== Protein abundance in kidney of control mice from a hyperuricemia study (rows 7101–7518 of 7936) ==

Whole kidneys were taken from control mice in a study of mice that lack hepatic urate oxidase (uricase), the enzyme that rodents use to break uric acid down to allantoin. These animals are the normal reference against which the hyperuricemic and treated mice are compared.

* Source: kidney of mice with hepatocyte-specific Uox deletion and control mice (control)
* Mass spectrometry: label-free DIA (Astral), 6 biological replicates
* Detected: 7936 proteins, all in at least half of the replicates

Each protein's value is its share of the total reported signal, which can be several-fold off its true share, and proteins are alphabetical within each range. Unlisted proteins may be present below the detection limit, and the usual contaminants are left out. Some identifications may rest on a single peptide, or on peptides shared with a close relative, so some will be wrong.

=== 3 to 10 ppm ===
gene name	description
2510002D24Rik	RIKEN cDNA 2510002D24 gene
3110040N11Rik	Uncharacterized protein
Abcc10	ATP-binding cassette sub-family C member 10
Abcd2	ATP-binding cassette sub-family D member 2
Abi3	ABI gene family member 3
Accs	1-aminocyclopropane-1-carboxylate synthase-like protein 1
Adamtsl5	ADAMTS-like 5
Adgb	Androglobin
Agap3	Arf-GAP with GTPase, ANK repeat and PH domain-containing protein 3
Ahsp	Alpha-hemoglobin-stabilizing protein
Akap7	A-kinase anchor protein 7 isoform gamma
Akr1c6	Estradiol 17 beta-dehydrogenase 5
Akt3	RAC-gamma serine/threonine-protein kinase
Aldh3a1	Aldehyde dehydrogenase, dimeric NADP-preferring
Alkbh6	Probable RNA/DNA demethylase ALKBH6
Amz2	Archaemetzincin-2
Ankrd39	Ankyrin repeat domain-containing protein 39
Ankrd52	Serine/threonine-protein phosphatase 6 regulatory ankyrin repeat subunit C
Ankzf1	tRNA endonuclease ANKZF1
Ap3m2	AP-3 complex subunit mu-2
Aptx	Aprataxin
Aqp11	Aquaporin-11
Aqp7	Aquaporin-7
Arid2	AT-rich interactive domain-containing protein 2
Arl6ip4	ADP-ribosylation factor-like protein 6-interacting protein 4
Art3	Ecto-ADP-ribosyltransferase 3
Astn2	Astrotactin-2
Atg9a	Autophagy-related protein 9A
Atrn	Attractin
Azi2	5-azacytidine-induced protein 2
B9d2	B9 domain-containing protein 2
Bloc1s6	Biogenesis of lysosome-related organelles complex 1 subunit 6
Bod1	Biorientation of chromosomes in cell division protein 1
Bptf	Bromodomain PHD finger transcription factor splice variant
Brd8	Bromodomain-containing protein 8
C1qtnf7	Complement C1q tumor necrosis factor-related protein 7
Cactin	Splicing factor Cactin
Capn15	Calpain-15
Cbll1	E3 ubiquitin-protein ligase Hakai
Ccdc50	Coiled-coil domain-containing protein 50
Ccnt1	Cyclin-T1
Cd1d1	Antigen-presenting glycoprotein CD1d1
Cd248	Endosialin
Cd44	CD44 antigen
Cdk12	Cyclin-dependent kinase 12
Cdk19	Cyclin-dependent kinase 19
Cdk2	Cyclin-dependent kinase 2
Cdkl5	Cyclin-dependent kinase-like 5
Celf2	CUGBP Elav-like family member 2
Cep250	Centrosome-associated protein CEP250
Cep97	Centrosomal protein of 97 kDa
Chd1	Chromodomain-helicase-DNA-binding protein 1
Chi3l1	Chitinase-3-like protein 1
Chlsn	Cholesin
Clec2d	C-type lectin domain family 2 member D
Clk3	Dual specificity protein kinase CLK3
Cln3	Battenin
Clock	Circadian locomoter output cycles protein kaput
Col3a1	Collagen alpha-1(III) chain
Cox10	Protoheme IX farnesyltransferase, mitochondrial
Cptp	Ceramide-1-phosphate transfer protein
Crim1	Cysteine-rich motor neuron 1 protein
Cttnbp2nl	CTTNBP2 N-terminal-like protein
Ctu1	Cytoplasmic tRNA 2-thiolation protein 1
Ctu2	Cytoplasmic tRNA 2-thiolation protein 2
Cuedc2	CUE domain-containing protein 2
Custos	Protein CUSTOS
Cwc15	Spliceosome-associated protein CWC15 homolog
Cxcl16	C-X-C motif chemokine 16
D17h6s53e	Uncharacterized protein C6orf47 homolog
Dalrd3	DALR anticodon-binding domain-containing protein 3
Dcp1a	mRNA-decapping enzyme 1A
Ddhd1	Phospholipase DDHD1
Ddx54	ATP-dependent RNA helicase DDX54
Def8	Differentially expressed in FDCP 8
Dennd2d	DENN domain-containing protein 2D
Dgkg	Diacylglycerol kinase gamma
Dhps	Deoxyhypusine synthase
Dhx32	Putative pre-mRNA-splicing factor ATP-dependent RNA helicase DHX32
Dhx40	Probable ATP-dependent RNA helicase DHX40
Dhx8	ATP-dependent RNA helicase DHX8
Dip2b	Disco-interacting protein 2 homolog B
Dnaaf9	Dynein axonemal assembly factor 9
Dnajb14	DnaJ homolog subfamily B member 14
Dnajc25	DnaJ homolog subfamily C member 25
Dolk	Dolichol kinase
Dusp13a	Dual specificity protein phosphatase 13A
Dvl3	Segment polarity protein dishevelled homolog DVL-3
Elp4	Elongator complex protein 4
Epha2	Ephrin type-A receptor 2
Ephb2	Ephrin type-B receptor 2
Eri1	3'-5' exoribonuclease 1
Evi5l	Ecotropic viral integration site 5 like
Ezh1	Histone-lysine N-methyltransferase EZH1
F3	Tissue factor
Fam107a	Actin-associated protein FAM107A
Fbxl8	F-box/LRR-repeat protein 8
Fbxo38	F-box only protein 38
Fbxo45	F-box/SPRY domain-containing protein 1
Fbxw5	F-box/WD repeat-containing protein 5
Fgl1	Fibrinogen-like protein 1
Fhod3	FH1/FH2 domain-containing protein 3
Fiz1	Flt3-interacting zinc finger protein 1
Flvcr1	Choline/ethanolamine transporter FLVCR1
Ftsj1	tRNA (cytidine(32)/guanosine(34)-2'-O)-methyltransferase
Gab1	GRB2-associated-binding protein 1
Gabarap	Gamma-aminobutyric acid receptor-associated protein
Gatad2a	Transcriptional repressor p66 alpha
Gba2	Non-lysosomal glucosylceramidase
Gdpd1	Lysophospholipase D GDPD1
Gdpd3	Lysophospholipase D GDPD3
Gemin6	Gem-associated protein 6
Gemin7	Gem-associated protein 7
Gjb1	Gap junction beta-1 protein
Gm17949	Predicted gene, 17949
Gm5478	Predicted pseudogene 5478
Gnl3l	Guanine nucleotide-binding protein-like 3-like protein
Golm1	Golgi membrane protein 1
Gpat4	Glycerol-3-phosphate acyltransferase 4
Gpn3	GPN-loop GTPase 3
Gpx7	Glutathione peroxidase 7
Grb10	Growth factor receptor-bound protein 10
Grb14	Growth factor receptor-bound protein 14
Gsdma3	Gasdermin-A3
Gtf2e1	General transcription factor IIE subunit 1
H1f10	H1.10 linker histone
Hamp	Hepcidin
Hbb-bs	Hemoglobin, beta adult s chain
Hck	Tyrosine-protein kinase HCK
Hdc	Histidine decarboxylase
Hddc3	Guanosine-3',5'-bis(diphosphate) 3'-pyrophosphohydrolase MESH1
Heca	Hdc homolog, cell cycle regulator
Hif1an	Hypoxia-inducible factor 1-alpha inhibitor
Ift46	Intraflagellar transport protein 46 homolog
Ift52	Intraflagellar transport protein 52 homolog
Igf1	Insulin-like growth factor 1
Ighv1-47	Immunoglobulin heavy variable 1-47
Ighv1-53	Immunoglobulin heavy variable 1-53
Ighv1-61	Ig heavy chain V region 3
Ighv1-77	Immunoglobulin heavy variable 1-77
Ighv13-2	Immunoglobulin heavy variable 13-2
Ighv2-5	Immunoglobulin heavy variable 2-5
Ighv9-1	Immunoglobulin heavy variable 9-1
Igkv1-132	Immunoglobulin kappa variable 1-132
Igkv12-98	Immunoglobulin kappa variable 12-98
Igkv9-123	Immunoglobulin kappa variable 9-123
Igsf8	Immunoglobulin superfamily member 8
Il1r1	Interleukin-1 receptor type 1
Imp4	U3 small nucleolar ribonucleoprotein protein IMP4
Inpp5j	Phosphatidylinositol 4,5-bisphosphate 5-phosphatase A
Ints6	Integrator complex subunit 6
Ip6k1	Inositol hexakisphosphate kinase 1
Irs2	Insulin receptor substrate 2
Itga2	Integrin alpha-2
Itga4	Integrin alpha-4
Itm2c	Integral membrane protein 2C
Jmy	Junction-mediating and -regulatory protein
Kctd21	BTB/POZ domain-containing protein KCTD21
Kin	DNA/RNA-binding protein KIN17
Klhl17	Kelch-like protein 17
Kptn	KICSTOR complex protein kaptin
Kri1	Protein KRI1 homolog
Krtcap2	Dolichyl-diphosphooligosaccharide--protein glycosyltransferase subunit KCP2
Ldb1	LIM domain-binding protein 1
Lgr4	Leucine-rich repeat-containing G-protein coupled receptor 4
Lrrc41	Leucine-rich repeat-containing protein 41
Ltbp1	Latent-transforming growth factor beta-binding protein 1
Lyrm9	LYR motif-containing protein 9
Magi3	Membrane-associated guanylate kinase, WW and PDZ domain-containing protein 3
Mak16	Protein MAK16 homolog
Mau2	MAU2 chromatid cohesion factor homolog
Max	Protein max
Maz	Myc-associated zinc finger protein
Mcpt4	Mast cell protease 4
Meis1	Homeobox protein Meis1
Men1	Menin
Mettl1	tRNA (guanine-N(7)-)-methyltransferase
Mgat4a	Alpha-1,3-mannosyl-glycoprotein 4-beta-N-acetylglucosaminyltransferase A
Mgat4b	Alpha-1,3-mannosyl-glycoprotein 4-beta-N-acetylglucosaminyltransferase B
Mgmt	Methylated-DNA--protein-cysteine methyltransferase
Mgrn1	E3 ubiquitin-protein ligase MGRN1
Mief2	Mitochondrial dynamics protein MID49
Mkln1	Muskelin
Mmp2	72 kDa type IV collagenase
Mob3c	MOB kinase activator 3C
Mon1b	Vacuolar fusion protein MON1 homolog B
Mpeg1	Macrophage-expressed gene 1 protein
Mphosph8	M-phase phosphoprotein 8
Mpped2	Metallophosphoesterase MPPED2
Mpz	Myelin protein P0
Mst1	Hepatocyte growth factor-like protein
Myh1	Myosin-1
Myl10	Myosin, light chain 10, regulatory
Myo10	Unconventional myosin-X
Myo1g	Unconventional myosin-Ig
N4bp1	NEDD4-binding protein 1
Nat8f2	N-acetyltransferase family 8 member 2
Ncbp3	Nuclear cap-binding protein subunit 3
Ncf2	Neutrophil cytosol factor 2
Ncf4	Neutrophil cytosol factor 4
Ncor2	Nuclear receptor corepressor 2
Ndufaf8	NADH dehydrogenase [ubiquinone] 1 alpha subcomplex assembly factor 8
Nek6	Serine/threonine-protein kinase Nek6
Nelfe	Negative elongation factor E
Nemp1	Nuclear envelope integral membrane protein 1
Neu3	Sialidase-3
Nfatc2	Nuclear factor of activated T-cells, cytoplasmic 2
Nfix	Nuclear factor 1 X-type
Nle1	Notchless protein homolog 1
Noc3l	Nucleolar complex protein 3 homolog
Nphp3	Nephrocystin-3
Oasl1	2'-5'-oligoadenylate synthase-like protein 1
Obp1b	Odorant-binding protein 1b
Ogfod1	Prolyl 3-hydroxylase OGFOD1
Ogfod2	2-oxoglutarate and iron-dependent oxygenase domain-containing protein 2
Orm2	Alpha-1-acid glycoprotein 2
Pan2	PAN2-PAN3 deadenylation complex catalytic subunit Pan2
Patl1	Protein PAT1 homolog 1
Pbx1	Pre-B-cell leukemia transcription factor 1
Pcbp4	Poly(rC)-binding protein 4
Pde4d	3',5'-cyclic-AMP phosphodiesterase 4D
Pdia2	Protein disulfide-isomerase A2
Phf11	PHD finger protein 11
Phf3	PHD finger protein 3
Phospho2	Pyridoxal phosphate phosphatase PHOSPHO2
Pid1	PTB-containing, cubilin and LRP1-interacting protein
Plekhd1	Pleckstrin homology domain-containing family D member 1
Plet1	Placenta-expressed transcript 1 protein
Pmvk	Phosphomevalonate kinase
Pno1	RNA-binding protein PNO1
Pnp2	Purine nucleoside phosphorylase
Pomgnt1	Protein O-linked-mannose beta-1,2-N-acetylglucosaminyltransferase 1
Pomt1	Protein O-mannosyl-transferase 1
Pomt2	Protein O-mannosyl-transferase 2
Ppp1r37	Protein phosphatase 1 regulatory subunit 37
Prkch	Protein kinase C eta type
Prmt7	Protein arginine N-methyltransferase 7
Prtn3	Myeloblastin
Ptger3	Prostaglandin E2 receptor EP3 subtype
Ptprs	Receptor-type tyrosine-protein phosphatase S
Pycr1	Pyrroline-5-carboxylate reductase 1, mitochondrial
Pyroxd1	Pyridine nucleotide-disulfide oxidoreductase domain-containing protein 1
Q91WE4	UPF0729 protein C18orf32 homolog
Q9D7E4	UPF0449 protein C19orf25 homolog
Rab11fip4	Rab11 family-interacting protein 4
Rab38	Ras-related protein Rab-38
Rapgef1	Rap guanine nucleotide exchange factor (GEF) 1
Rapgef6	Rap guanine nucleotide exchange factor (GEF) 6
Rbfox2	RNA binding protein fox-1 homolog 2
Rbm24	RNA-binding protein 24
Rbm33	RNA-binding protein 33
Rdh7	Retinol dehydrogenase 7
Rffl	E3 ubiquitin-protein ligase rififylin
Rgl1	Ral guanine nucleotide dissociation stimulator-like 1
Rgl2	Ral guanine nucleotide dissociation stimulator-like 2
Rin2	Ras and Rab interactor 2
Rnasel	2-5A-dependent ribonuclease
Rnf130	E3 ubiquitin-protein ligase RNF130
Rprd2	Regulation of nuclear pre-mRNA domain-containing protein 2
Rps4l	40S ribosomal protein S4
Rspry1	RING finger and SPRY domain-containing protein 1
Sash1	SAM and SH3 domain-containing protein 1
Scaf1	Splicing factor, arginine/serine-rich 19
Scaf11	SR-related CTD-associated factor 11
Scel	Sciellin
Senp7	Sentrin-specific protease 7
Senp8	Sentrin-specific protease 8
Septin5	Septin-5
Sesn2	Sestrin-2
Sfswap	Splicing factor, suppressor of white-apricot homolog
Sh3d19	SH3 domain-containing protein 19
Sike1	Suppressor of IKBKE 1
Skint4	Selection and upkeep of intraepithelial T-cells protein 4
Slc13a1	Solute carrier family 13 member 1
Slc1a3	Excitatory amino acid transporter 1
Slc26a6	Solute carrier family 26 member 6
Slc35f2	Solute carrier family 35 member F2
Slc38a7	Sodium-coupled neutral amino acid transporter 7
Slc44a3	Choline transporter-like protein 3
Slc4a7	Sodium bicarbonate cotransporter 3
Slc6a9	Sodium- and chloride-dependent glycine transporter 1
Slc9a2	Sodium/hydrogen exchanger 2
Smg6	Telomerase-binding protein EST1A
Smyd2	N-lysine methyltransferase SMYD2
Snip1	Smad nuclear-interacting protein 1
Snx24	Sorting nexin-24
Soat1	Sterol O-acyltransferase 1
Spats2l	SPATS2-like protein
Spn	Leukosialin
Srgap1	SLIT-ROBO Rho GTPase-activating protein 1
Stau2	Double-stranded RNA-binding protein Staufen homolog 2
Stbd1	Starch-binding domain-containing protein 1
Steap4	Metalloreductase STEAP4
Steep1	STING ER exit protein
Stradb	STE20-related kinase adapter protein beta
Syde1	Rho GTPase-activating protein SYDE1
Taf4	TATA-box binding protein associated factor 4
Taf9b	Transcription initiation factor TFIID subunit 9B
Tango6	Transport and Golgi organization protein 6 homolog
Tarbp2	RISC-loading complex subunit TARBP2
Tbc1d14	TBC1 domain family member 14
Tbc1d20	TBC1 domain family member 20
Tctn2	Tectonic-2
Tgfbr2	TGF-beta receptor type-2
Th	Tyrosine 3-monooxygenase
Thada	tRNA (32-2'-O)-methyltransferase regulator THADA
Thbs4	Thrombospondin-4
Tie1	Tyrosine-protein kinase receptor Tie-1
Tigar	Fructose-2,6-bisphosphatase TIGAR
Tmem104	Transmembrane protein 104
Tmem116	Transmembrane protein 116
Tmem147	BOS complex subunit TMEM147
Tmem231	Transmembrane protein 231
Tmem242	Transmembrane protein 242
Tmem67	Meckelin
Tmem82	Transmembrane protein 82
Tnni2	Troponin I, fast skeletal muscle
Tob1	Protein Tob1
Tpgs1	Tubulin polyglutamylase complex subunit 1
Trak1	Trafficking kinesin-binding protein 1
Tram2	Translocating chain-associated membrane protein 2
Trarg1	Trafficking regulator of GLUT4 1
Trpc4	Short transient receptor potential channel 4
Tsen54	tRNA-splicing endonuclease subunit Sen54
Ttc33	Tetratricopeptide repeat protein 33
Tubal3	Tubulin alpha chain-like 3
Txndc11	Thioredoxin domain-containing protein 11
U5LP42	Anti-H5N1 hemagglutinin monoclonal anitbody H5M9 heavy chain
Ubash3b	Ubiquitin-associated and SH3 domain-containing protein B
Ube2e1	Ubiquitin-conjugating enzyme E2 E1
Ube2e2	Ubiquitin-conjugating enzyme E2 E2
Ube3b	Ubiquitin-protein ligase E3B
Uck2	Uridine-cytidine kinase 2
Ulk3	Serine/threonine-protein kinase ULK3
Usp12	Ubiquitin carboxyl-terminal hydrolase 12
Usp16	Ubiquitin carboxyl-terminal hydrolase 16
Utp11	Probable U3 small nucleolar RNA-associated protein 11
Vat1l	Synaptic vesicle membrane protein VAT-1 homolog-like
Vdr	Vitamin D3 receptor
Vps37c	Vacuolar protein sorting-associated protein 37C
Wdr3	WD repeat-containing protein 3
Wdr46	WD repeat-containing protein 46
Wdr47	WD repeat-containing protein 47
Wdr59	GATOR2 complex protein WDR59
Wipf2	WAS/WASL-interacting protein family member 2
Wnk2	Serine/threonine-protein kinase WNK2
Ythdf1	YTH domain-containing family protein 1
Zc3h13	Zinc finger CCCH domain-containing protein 13
Zdhhc13	Palmitoyltransferase ZDHHC13
Zer1	Protein zer-1 homolog
Zfand2b	AN1-type zinc finger protein 2B
Zfp141	Zinc finger protein 141
Zftraf1	Zinc finger TRAF-type-containing protein 1
Zfyve19	Abscission/NoCut checkpoint regulator
Zg16	Zymogen granule membrane protein 16
Zhx1	Zinc fingers and homeoboxes protein 1
Znf24	Zinc finger protein 24
Znf428	Zinc finger protein 428
Znf598	E3 ubiquitin-protein ligase ZNF598
Znf638	Zinc finger protein 638
Znf787	Zinc finger protein 787
Zyg11b	Protein zyg-11 homolog B

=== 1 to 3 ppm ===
gene	name
Adat1	tRNA-specific adenosine deaminase 1
Adprm	Manganese-dependent ADP-ribose/CDP-alcohol diphosphatase
Alg6	Dolichyl pyrophosphate Man9GlcNAc2 alpha-1,3-glucosyltransferase
Ap1ar	AP1AR
Atf7ip	Activating transcription factor 7-interacting protein 1
Atxn3	Ataxin-3
Bbs1	BBSome complex member BBS1
Brat1	Integrator complex assembly factor BRAT1
Casp1	Caspase-1
Ccdc167	Coiled-coil domain-containing protein 167
Ccnd1	G1/S-specific cyclin-D1
Csnk1g1	Casein kinase I isoform gamma-1
Ddx55	ATP-dependent RNA helicase DDX55
Dnmt3a	DNA (cytosine-5)-methyltransferase 3A
Efna1	Ephrin-A1
Fam20c	Extracellular serine/threonine protein kinase FAM20C
Fkrp	Ribitol 5-phosphate transferase FKRP
Frmd4b	FERM domain-containing protein 4B
Fyn	Tyrosine-protein kinase Fyn
Gabpb2	GA-binding protein subunit beta-2
Gtf2h2	General transcription factor IIH subunit 2
Hoxa7	Homeobox protein Hox-A7
Hps1	BLOC-3 complex member HPS1
Hps6	BLOC-2 complex member HPS6
Ifit3b	Uncharacterized protein
Ighv1-54	Immunoglobulin heavy variable V1-54
Irag1	Inositol 1,4,5-triphosphate receptor associated 1
Kdm2a	Lysine-specific demethylase 2A
Kdr	Vascular endothelial growth factor receptor 2
Kpna2	Importin subunit alpha-1
Lbh	Protein LBH
Lpxn	Leupaxin
Med16	Mediator of RNA polymerase II transcription subunit 16
Mfsd8	Major facilitator superfamily domain-containing protein 8
Mrtfb	Myocardin-related transcription factor B
Mtfr1	Mitochondrial fission regulator 1
Nfkbia	NF-kappa-B inhibitor alpha
Pigh	Phosphatidylinositol N-acetylglucosaminyltransferase subunit H
Pik3ip1	Phosphoinositide-3-kinase-interacting protein 1
Pla2g7	Platelet-activating factor acetylhydrolase
Plekhm2	Pleckstrin homology domain-containing family M member 2
Pphln1	Periphilin-1
Ptpn2	Tyrosine-protein phosphatase non-receptor type 2
Sgcb	Beta-sarcoglycan
Slc1a4	Neutral amino acid transporter A
Slc25a28	Mitoferrin-2
Slu7	Pre-mRNA-splicing factor SLU7
Taf11	Transcription initiation factor TFIID subunit 11
Tcp11l1	T-complex protein 11-like protein 1
Thsd4	Thrombospondin type-1 domain-containing protein 4
Traf7	E3 ubiquitin-protein ligase TRAF7
Urgcp	Up-regulator of cell proliferation
Vegfa	Vascular endothelial growth factor A, long form
Wdr36	WD repeat domain 36
Zfx	Zinc finger X-chromosomal protein
Zmym3	Zinc finger MYM-type protein 3